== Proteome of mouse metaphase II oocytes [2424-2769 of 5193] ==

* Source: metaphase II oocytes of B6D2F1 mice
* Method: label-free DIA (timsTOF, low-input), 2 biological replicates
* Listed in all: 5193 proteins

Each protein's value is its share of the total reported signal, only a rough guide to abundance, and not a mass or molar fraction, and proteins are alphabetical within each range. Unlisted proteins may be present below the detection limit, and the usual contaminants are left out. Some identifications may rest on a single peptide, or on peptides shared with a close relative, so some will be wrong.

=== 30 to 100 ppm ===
gene	protein id	protein name
Abcb1b	P06795	ATP-dependent translocase ABCB1
Abcf2	Q99LE6	ATP-binding cassette sub-family F member 2
Abhd11	Q8K4F5	sn-1-specific diacylglycerol lipase ABHD11
Abt1	Q9QYL7	Activator of basal transcription 1
Acaa2	Q8BWT1	3-ketoacyl-CoA thiolase, mitochondrial
Acacb	E9Q4Z2	Acetyl-CoA carboxylase 2
Acbd6	Q9D061	Acyl-CoA-binding domain-containing protein 6
Acot1	O55137	Acyl-coenzyme A thioesterase 1
Acot13	Q9CQR4	Acyl-coenzyme A thioesterase 13
Adss1	P28650	Adenylosuccinate synthetase isozyme 1
Ago2	Q8CJG0	Protein argonaute-2
Agpat2	Q8K3K7	1-acyl-sn-glycerol-3-phosphate acyltransferase beta
Akt1	P31750	RAC-alpha serine/threonine-protein kinase
Aldoc	P05063	Fructose-bisphosphate aldolase C
Alg2	Q9DBE8	Alpha-1,3/1,6-mannosyltransferase ALG2
Ankle2	Q6P1H6	Ankyrin repeat and LEM domain-containing protein 2
Aph1c	Q9DCZ9	Putative gamma-secretase subunit APH-1C
Apip	Q9WVQ5	Methylthioribulose-1-phosphate dehydratase
Arfgap3	Q9D8S3	ADP-ribosylation factor GTPase-activating protein 3
Arhgap11a	Q80Y19	Rho GTPase-activating protein 11A
Arl8b	Q9CQW2	ADP-ribosylation factor-like protein 8B
Armc6	Q8BNU0	Armadillo repeat-containing protein 6
Arpc1a	Q9R0Q6	Actin-related protein 2/3 complex subunit 1A
Arrb2	Q91YI4	Beta-arrestin-2
Arrdc1	Q99KN1	Arrestin domain-containing protein 1
Asap1	Q9QWY8	Arf-GAP with SH3 domain, ANK repeat and PH domain-containing protein 1
Ascc1	Q9D8Z1	Activating signal cointegrator 1 complex subunit 1
Asph	Q8BSY0	Aspartyl/asparaginyl beta-hydroxylase
Atp6v0c	P63082	V-type proton ATPase 16 kDa proteolipid subunit c
Atp9a	O70228	Probable phospholipid-transporting ATPase IIA
Atrn	Q9WU60	Attractin
Aven	Q9D9K3	Cell death regulator Aven
Babam2	Q8K3W0	BRISC and BRCA1-A complex member 2
Bcar3	Q9QZK2	Breast cancer anti-estrogen resistance protein 3 homolog
Bet1	O35623	BET1 homolog
Bicd2	Q921C5	Protein bicaudal D homolog 2
Bloc1s3	Q5U5M8	Biogenesis of lysosome-related organelles complex 1 subunit 3
Braf	P28028	Serine/threonine-protein kinase B-raf
Brix1	Q9DCA5	Ribosome biogenesis protein BRX1 homolog
Bst2	Q8R2Q8	Bone marrow stromal antigen 2
Btbd10	Q80X66	BTB/POZ domain-containing protein 10
Cabyr	Q9D424	Calcium-binding tyrosine phosphorylation-regulated protein
Cad	B2RQC6	Multifunctional protein CAD
Calb1	P12658	Calbindin
Camkmt	Q3U2J5	Calmodulin-lysine N-methyltransferase
Cbx2	P30658	Chromobox protein homolog 2
Ccdc134	Q8C7V8	Coiled-coil domain-containing protein 134
Ccdc186	Q8C9S4	Coiled-coil domain-containing protein 186
Ccdc47	Q9D024	PAT complex subunit CCDC47
Ccdc69	Q3TCJ8	Coiled-coil domain-containing protein 69
Cd36	Q08857	Platelet glycoprotein 4
Cdk9	Q99J95	Cyclin-dependent kinase 9
Celf1	P28659	CUGBP Elav-like family member 1
Cep76	Q0VEJ0	Centrosomal protein of 76 kDa
Cers2	Q924Z4	Ceramide synthase 2
Chd7/Chd9	A2AJK6	Chromodomain-helicase-DNA-binding protein 7
Ciao2b	Q9D187	Cytosolic iron-sulfur assembly component 2B
Cks2	P56390	Cyclin-dependent kinases regulatory subunit 2
Clcn5	Q9WVD4	H(+)/Cl(-) exchange transporter 5
Cnpy2	Q9QXT0	Protein canopy homolog 2
Cog4	Q8R1U1	Conserved oligomeric Golgi complex subunit 4
Comtd1	Q8BIG7	Catechol O-methyltransferase domain-containing protein 1
Coq7	P97478	NADPH-dependent 3-demethoxyubiquinone 3-hydroxylase, mitochondrial
Cox7c	P17665	Cytochrome c oxidase subunit 7C, mitochondrial
Cp	Q61147	Ceruloplasmin
Cpox	P36552	Oxygen-dependent coproporphyrinogen-III oxidase, mitochondrial
Crtap	Q9CYD3	Cartilage-associated protein
Cst3	P21460	Cystatin-C
Cstf2	Q8BIQ5	Cleavage stimulation factor subunit 2
Dab2	P98078	Disabled homolog 2
Dazl	Q64368	Deleted in azoospermia-like
Dbnl	Q62418	Drebrin-like protein
Dcaf1	Q80TR8	DDB1- and CUL4-associated factor 1
Dcaf6	Q9DC22	DDB1- and CUL4-associated factor 6
Dctn2	Q99KJ8	Dynactin subunit 2
Dctn4	Q8CBY8	Dynactin subunit 4
Dda1	Q9D9Z5	DET1- and DDB1-associated protein 1
Ddah1	Q9CWS0	N(G),N(G)-dimethylarginine dimethylaminohydrolase 1
Ddx42	Q810A7	ATP-dependent RNA helicase DDX42
Dhx36	Q8VHK9	ATP-dependent DNA/RNA helicase DHX36
Dlg1	Q811D0	Disks large homolog 1
Dpp3	Q99KK7	Dipeptidyl peptidase 3
Dsn1	Q9CYC5	Kinetochore-associated protein DSN1 homolog
Dtd2	Q8BHA3	D-aminoacyl-tRNA deacylase 2
Dynlrb1	P62627	Dynein light chain roadblock-type 1
E2f5	Q61502	Transcription factor E2F5
Echdc3	Q9D7J9	Enoyl-CoA hydratase domain-containing protein 3, mitochondrial
Eif1b	Q9CXU9	Eukaryotic translation initiation factor 1b
Eif4g3	Q80XI3	Eukaryotic translation initiation factor 4 gamma 3
Emc8	O70378	ER membrane protein complex subunit 8
Enoph1	Q8BGB7	Enolase-phosphatase E1
Ercc3	P49135	General transcription and DNA repair factor IIH helicase/translocase subunit XPB
Ergic2	Q9CR89	Endoplasmic reticulum-Golgi intermediate compartment protein 2
Ero1a	Q8R180	ERO1-like protein alpha
Exosc6	Q8BTW3	Exosome complex component MTR3
Ezr	P26040	Ezrin
Faf1	P54731	FAS-associated factor 1
Faf2	Q3TDN2	FAS-associated factor 2
Fam177a1	Q8BR63	Protein FAM177A1
Fam83g	Q5SWY7	Protein FAM83G
Fasn	P19096	Fatty acid synthase
Fbxl19	Q6PB97	F-box/LRR-repeat protein 19
Fbxo33	Q8VE08	F-box only protein 33
Fbxo40	P62932	F-box only protein 40
Fdxr	Q61578	NADPH:adrenodoxin oxidoreductase, mitochondrial
Fig4	Q91WF7	Polyphosphoinositide phosphatase
Flna	Q8BTM8	Filamin-A
Fnbp4	Q6ZQ03	Formin-binding protein 4
Fyco1	Q8VDC1	FYVE and coiled-coil domain-containing protein 1
Gart	Q64737	Trifunctional purine biosynthetic protein adenosine-3
Gatad2a	Q8CHY6	Transcriptional repressor p66 alpha
Gga3	Q8BMI3	ADP-ribosylation factor-binding protein GGA3
Ggps1	Q9WTN0	Geranylgeranyl pyrophosphate synthase
Gins3	Q9CY94	DNA replication complex GINS protein PSF3
Gja1	P23242	Gap junction alpha-1 protein
Gja4	P28235	Gap junction alpha-4 protein
Glrx5	Q80Y14	Glutaredoxin-related protein 5, mitochondrial
Gmfb	Q9CQI3	Glia maturation factor beta
Gmppa	Q922H4	Mannose-1-phosphate guanylyltransferase regulatory subunit alpha
Gnai2	P08752	Guanine nucleotide-binding protein G(i) subunit alpha-2
Golga4	Q91VW5	Golgin subfamily A member 4
Gpat2	Q14DK4	Glycerol-3-phosphate acyltransferase 2, mitochondrial
Gphn	Q8BUV3	Gephyrin
Grb2	Q60631	Growth factor receptor-bound protein 2
Gsdma	Q9EST1	Gasdermin-A
Gtf2b	P62915	Transcription initiation factor IIB
Gys2	Q8VCB3	Glycogen [starch] synthase, liver
Hdgf	P51859	Hepatoma-derived growth factor
Hdgfl2	Q3UMU9	Hepatoma-derived growth factor-related protein 2
Heatr3	Q8BQM4	HEAT repeat-containing protein 3
Herpud2	Q9JJC9	Homocysteine-responsive endoplasmic reticulum-resident ubiquitin-like domain member 2 protein
Hgs	Q99LI8	Hepatocyte growth factor-regulated tyrosine kinase substrate
Higd1a	Q9JLR9	HIG1 domain family member 1A, mitochondrial
Hint3	Q9CPS6	Adenosine 5'-monophosphoramidase HINT3
Hnrnpab	Q99020	Heterogeneous nuclear ribonucleoprotein A/B
Hook3	Q8BUK6	Protein Hook homolog 3
Hsd3b1	P24815	3 beta-hydroxysteroid dehydrogenase/Delta 5-->4-isomerase type 1
Hsf1	P38532	Heat shock factor protein 1
Hsf2bp	Q9D4G2	Heat shock factor 2-binding protein
Htatip2	Q9Z2G9	Protein HTATIP2
Hykk	Q5U5V2	Hydroxylysine kinase
Iap	P03975	IgE-binding protein
Imp4	Q8VHZ7	U3 small nucleolar ribonucleoprotein protein IMP4
Inha	Q04997	Inhibin alpha chain
Insrr	Q9WTL4	Insulin receptor-related protein
Ints9	Q8K114	Integrator complex subunit 9
Ipcef1	Q5DU31	Interactor protein for cytohesin exchange factors 1
Jag1	Q9QXX0	Protein jagged-1
Khdrbs1	Q60749	KH domain-containing, RNA-binding, signal transduction-associated protein 1
Kifc1	Q9QWT9	Kinesin-like protein KIFC1
Klc2	O88448	Kinesin light chain 2
Klhdc2	Q4G5Y1	Kelch domain-containing protein 2
Knstrn	Q9D9Z1	Small kinetochore-associated protein
Kpna6	O35345	Importin subunit alpha-7
Lamtor3	O88653	Ragulator complex protein LAMTOR3
Lap3	Q9CPY7	Cytosol aminopeptidase
Lipt2	Q9D009	Octanoyl-[acyl-carrier-protein]:protein N-octanoyltransferase LIPT2, mitochondrial
Mad2l1bp	Q9DCX1	MAD2L1-binding protein
Maea	Q4VC33	E3 ubiquitin-protein transferase MAEA
Maip1	Q8BHE8	m-AAA protease-interacting protein 1, mitochondrial
Mcat	Q8R3F5	Malonyl-CoA-acyl carrier protein transacylase, mitochondrial
Mcm6	P97311	DNA replication licensing factor MCM6
Med17	Q8VCD5	Mediator of RNA polymerase II transcription subunit 17
Med20	Q9R0X0	Mediator of RNA polymerase II transcription subunit 20
Med30	Q9CQI9	Mediator of RNA polymerase II transcription subunit 30
Med4	Q9CQA5	Mediator of RNA polymerase II transcription subunit 4
Mgat1	P27808	Alpha-1,3-mannosyl-glycoprotein 2-beta-N-acetylglucosaminyltransferase
Mgat4a	Q812G0	Alpha-1,3-mannosyl-glycoprotein 4-beta-N-acetylglucosaminyltransferase A
Mgat4b	Q812F8	Alpha-1,3-mannosyl-glycoprotein 4-beta-N-acetylglucosaminyltransferase B
Mia2	Q91ZV0	Melanoma inhibitory activity protein 2
Mmgt1	Q8K273	ER membrane protein complex subunit 5
Morc3	F7BJB9	MORC family CW-type zinc finger protein 3
Mpc1	P63030	Mitochondrial pyruvate carrier 1
Mre11	Q61216	Double-strand break repair protein MRE11
Mrpl18	Q9CQL5	Large ribosomal subunit protein uL18m
Mrpl53	Q9D1H8	Large ribosomal subunit protein mL53
Mrps28	Q9CY16	Small ribosomal subunit protein bS1m
Mrps31	Q61733	Small ribosomal subunit protein mS31
Mta3	Q924K8	Metastasis-associated protein MTA3
Mthfs	Q9D110	5-formyltetrahydrofolate cyclo-ligase
Mycbp	Q9EQS3	c-Myc-binding protein
Myef2	Q8C854	Myelin expression factor 2
Naa40	Q8VE10	N-alpha-acetyltransferase 40
Nat14	Q8BVG8	Probable N-acetyltransferase 14
Ncapd2	Q8K2Z4	Condensin complex subunit 1
Ndufa1	O35683	NADH dehydrogenase [ubiquinone] 1 alpha subcomplex subunit 1
Ndufaf3	Q9JKL4	NADH dehydrogenase [ubiquinone] 1 alpha subcomplex assembly factor 3
Ndufaf7	Q9CWG8	Protein arginine methyltransferase NDUFAF7, mitochondrial
Ndufs5	Q99LY9	NADH dehydrogenase [ubiquinone] iron-sulfur protein 5
Ndufs8	Q8K3J1	NADH dehydrogenase [ubiquinone] iron-sulfur protein 8, mitochondrial
Nemf	Q8CCP0	Ribosome quality control complex subunit NEMF
Nipsnap3b	Q9CQE1	Protein NipSnap homolog 3B
Nlrp4c	Q3TKR3	NACHT, LRR and PYD domains-containing protein 4C
Nlrp9c	Q66X01	NACHT, LRR and PYD domains-containing protein 9C
Npc2	Q9Z0J0	NPC intracellular cholesterol transporter 2
Npm3	Q9CPP0	Nucleoplasmin-3
Nras	P08556	GTPase NRas
Nrbf2	Q8VCQ3	Nuclear receptor-binding factor 2
Nsmce3	Q9CPR8	Non-structural maintenance of chromosomes element 3 homolog
Numa1	E9Q7G0	Nuclear mitotic apparatus protein 1
Nup37	Q9CWU9	Nucleoporin Nup37
Nup43	P59235	Nucleoporin Nup43
Nup58	Q8R332	Nucleoporin p58/p45
Nusap1	Q9ERH4	Nucleolar and spindle-associated protein 1
Nxn	P97346	Nucleoredoxin
Oga	Q9EQQ9	Protein O-GlcNAcase
Oosp2	Q4FZG8	Oocyte-secreted protein 2
Orc6	Q9WUJ8	Origin recognition complex subunit 6
Ormdl1	Q921I0	ORM1-like protein 1
Paat	Q9D2Q3	ATPase PAAT
Pard3	Q99NH2	Partitioning defective 3 homolog
Patj	Q63ZW7	InaD-like protein
Pdlim7	Q3TJD7	PDZ and LIM domain protein 7
Pet117	P0DJF2	Protein PET117 homolog, mitochondrial
Pfkp	Q9WUA3	ATP-dependent 6-phosphofructokinase, platelet type
Phc2	Q9QWH1	Polyhomeotic-like protein 2
Phf23	Q8BSN5	PHD finger protein 23
Phykpl	Q8R1K4	5-phosphohydroxy-L-lysine phospho-lyase
Picalm	Q7M6Y3	Phosphatidylinositol-binding clathrin assembly protein
Pigu	Q8K358	GPI-anchor transamidase component PIGU
Pin1	Q9QUR7	Peptidyl-prolyl cis-trans isomerase NIMA-interacting 1
Pmpcb	Q9CXT8	Mitochondrial-processing peptidase subunit beta
Pnp	P23492	Purine nucleoside phosphorylase
Pola2	P33611	DNA polymerase alpha subunit B
Poldip3	Q8BG81	Polymerase delta-interacting protein 3
Ppm1a	P49443	Protein phosphatase 1A
Ppm1h	Q3UYC0	Protein phosphatase 1H
Ppp2r2a	Q6P1F6	Serine/threonine-protein phosphatase 2A 55 kDa regulatory subunit B alpha isoform
Prkdc	P97313	DNA-dependent protein kinase catalytic subunit
Prpf38b	Q80SY5	Pre-mRNA-splicing factor 38B
Psmd10	Q9Z2X2	26S proteasome non-ATPase regulatory subunit 10
Ptcd3	Q14C51	Small ribosomal subunit protein mS39
Ptges2	Q8BWM0	Prostaglandin E synthase 2
Pum2	Q80U58	Pumilio homolog 2
Pygb	Q8CI94	Glycogen phosphorylase, brain form
Q91WE4	Q91WE4	UPF0729 protein C18orf32 homolog
Rab3d	P35276	Ras-related protein Rab-3D
Rab5if	Q9CQT9	GEL complex subunit OPTI
Rab9b	Q8BHH2	Ras-related protein Rab-9B
Rad51	Q08297	DNA repair protein RAD51 homolog 1
Ralgps2	Q9ERD6	Ras-specific guanine nucleotide-releasing factor RalGPS2
Raly	Q64012	RNA-binding protein Raly
Rasa2	P58069	Ras GTPase-activating protein 2
Raver1	Q9CW46	Ribonucleoprotein PTB-binding 1
Rbm18	Q9CR83	Probable RNA-binding protein 18
Rbm38	Q62176	RNA-binding protein 38
Rbm39	Q8VH51	RNA-binding protein 39
Rbmxl1	Q91VM5	RNA binding motif protein, X-linked-like-1
Rchy1	Q9CR50	RING finger and CHY zinc finger domain-containing protein 1
Rdh12	Q8BYK4	Retinol dehydrogenase 12
Resf1	Q5DTW7	Retroelement silencing factor 1
Rfc2	Q9WUK4	Replication factor C subunit 2
Rfc3	Q8R323	Replication factor C subunit 3
Rheb	Q921J2	GTP-binding protein Rheb
Rmnd1	Q8CI78	Required for meiotic nuclear division protein 1 homolog
Rnf2	Q9CQJ4	E3 ubiquitin-protein ligase RING2
Rpap3	Q9D706	RNA polymerase II-associated protein 3
Rps24	P62849	Small ribosomal subunit protein eS24
Sar1b	Q9CQC9	Small COPII coat GTPase SAR1B
Sco2	Q8VCL2	Protein SCO2 homolog, mitochondrial
Sdcbp2	Q99JZ0	Syntenin-2
Septin7	O55131	Septin-7
Sestd1	Q80UK0	SEC14 domain and spectrin repeat-containing protein 1
Setd3	Q91WC0	Actin-histidine N-methyltransferase
Sf3a2	Q62203	Splicing factor 3A subunit 2
Sgpl1	Q8R0X7	Sphingosine-1-phosphate lyase 1
Shb	Q6PD21	SH2 domain-containing adapter protein B
Slc25a46	Q9CQS4	Mitochondrial outer membrane protein SLC25A46
Slc25a48	Q8BW66	Solute carrier family 25 member 48
Slc39a10	Q6P5F6	Zinc transporter ZIP10
Slk	O54988	STE20-like serine/threonine-protein kinase
Smc1a	Q9CU62	Structural maintenance of chromosomes protein 1A
Sms	P97355	Spermine synthase
Snapin	Q9Z266	SNARE-associated protein Snapin
Snx15	Q91WE1	Sorting nexin-15
Snx16	Q8C080	Sorting nexin-16
Spag5	Q7TME2	Sperm-associated antigen 5
Spc25	Q3UA16	Kinetochore protein Spc25
Srpk2	O54781	SRSF protein kinase 2
Srsf6	Q3TWW8	Serine/arginine-rich splicing factor 6
St7	Q99M96	Suppressor of tumorigenicity 7 protein
Stard5	Q9EPQ7	StAR-related lipid transfer protein 5
Stard7	Q8R1R3	StAR-related lipid transfer protein 7, mitochondrial
Stx12	Q9ER00	Syntaxin-12
Stx2	Q00262	Syntaxin-2
Stx6	Q9JKK1	Syntaxin-6
Stx7	O70439	Syntaxin-7
Stx8	O88983	Syntaxin-8
Suco	Q8C341	SUN domain-containing ossification factor
Surf1	P09925	Surfeit locus protein 1
Sycp2l	A0A0M3U1B0	Synaptonemal complex protein 2-like
Szrd1	Q6NXN1	SUZ RNA-binding domain-containing
Tarbp2	P97473	RISC-loading complex subunit TARBP2
Tdp1	Q8BJ37	Tyrosyl-DNA phosphodiesterase 1
Tdrd7	Q8K1H1	Tudor domain-containing protein 7
Tdrp	Q8C5P7	Testis development-related protein
Thrap3	Q569Z6	Thyroid hormone receptor-associated protein 3
Tiam1	Q60610	Rho guanine nucleotide exchange factor TIAM1
Tiprl	Q8BH58	TIP41-like protein
Tkfc	Q8VC30	Triokinase/FMN cyclase
Tmed2	Q9R0Q3	Transmembrane emp24 domain-containing protein 2
Tmed3	Q78IS1	Transmembrane emp24 domain-containing protein 3
Tmem143	Q8VD26	Transmembrane protein 143
Tmem201	A2A8U2	Transmembrane protein 201
Tmem209	Q8BRG8	Transmembrane protein 209
Tmem263	Q9DAM7	Transmembrane protein 263
Tmem59	Q9QY73	Transmembrane protein 59
Tmx3	Q8BXZ1	Protein disulfide-isomerase TMX3
Tnpo3	Q6P2B1	Transportin-3
Tom1l1	Q923U0	TOM1-like protein 1
Tom1l2	Q5SRX1	TOM1-like protein 2
Tram1	Q91V04	Translocating chain-associated membrane protein 1
Trappc12	Q8K2L8	Trafficking protein particle complex subunit 12
Trappc4	Q9ES56	Trafficking protein particle complex subunit 4
Trappc9	Q3U0M1	Trafficking protein particle complex subunit 9
Trim36	Q80WG7	E3 ubiquitin-protein ligase Trim36
Trip4	Q9QXN3	Activating signal cointegrator 1
Trmt11	Q9CWH5	tRNA (guanine(10)-N(2))-methyltransferase TRMT11
Tspan6	O70401	Tetraspanin-6
Tspan9	Q8BJU2	Tetraspanin-9
Ttc4	Q8R3H9	Tetratricopeptide repeat protein 4
Ttn	A2ASS6	Titin
Tvp23b	Q9D8T4	Golgi apparatus membrane protein TVP23 homolog B
Uap1l1	Q3TW96	UDP-N-acetylhexosamine pyrophosphorylase-like protein 1
Ube2a	Q9Z255	Ubiquitin-conjugating enzyme E2 A
Ube4a	E9Q735	Ubiquitin conjugation factor E4 A
Ube4b	Q9ES00	Ubiquitin conjugation factor E4 B
Ublcp1	Q8BGR9	Ubiquitin-like domain-containing CTD phosphatase 1
Ubr7	Q8BU04	Putative E3 ubiquitin-protein ligase UBR7
Ubxn7	Q6P5G6	UBX domain-containing protein 7
Unc45a	Q99KD5	Protein unc-45 homolog A
Urod	P70697	Uroporphyrinogen decarboxylase
Uxs1	Q91XL3	UDP-glucuronic acid decarboxylase 1
Vil1	Q62468	Villin-1
Vps11	Q91W86	Vacuolar protein sorting-associated protein 11 homolog
Vps13a	Q5H8C4	Intermembrane lipid transfer protein VPS13A
Vps36	Q91XD6	Vacuolar protein-sorting-associated protein 36
Vps39	Q8R5L3	Vam6/Vps39-like protein
Vps52	Q8C754	Vacuolar protein sorting-associated protein 52 homolog
Vps53	Q8CCB4	Vacuolar protein sorting-associated protein 53 homolog
Wapl	Q65Z40	Wings apart-like protein homolog
Washc2	Q6PGL7	WASH complex subunit 2
Wipf2	Q6PEV3	WAS/WASL-interacting protein family member 2
Xylb	Q3TNA1	Xylulose kinase
Yipf5	Q9EQQ2	Protein YIPF5
Zup1	Q3T9Z9	Zinc finger-containing ubiquitin peptidase 1